## Polar metabolite panel in cultured healthy human knee chondrocytes measured on an Orbitrap (HILIC, negative mode)

Articular chondrocytes from the femoral condyle and tibial plateau of healthy human donors were released by pronase and collagenase digestion and cultured. Extracts were analysed for a targeted set of amino acids, TCA-cycle acids and nucleotide cofactors. These cells are the healthy comparison group for osteoarthritic chondrocytes in the study.

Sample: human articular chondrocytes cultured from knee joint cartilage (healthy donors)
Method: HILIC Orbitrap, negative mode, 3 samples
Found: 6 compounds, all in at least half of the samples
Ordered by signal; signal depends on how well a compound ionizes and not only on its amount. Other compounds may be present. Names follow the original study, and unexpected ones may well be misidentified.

1. Glutamic acid
2. Aspartic acid
3. ATP
4. NAD+
5. Fumaric acid
6. NADP+

Glutamate is by far the strongest signal, with aspartate, ATP and NAD+ trailing. NADP+ is the weakest of the measured compounds. Peak areas are not directly comparable between different molecules because ionization differs.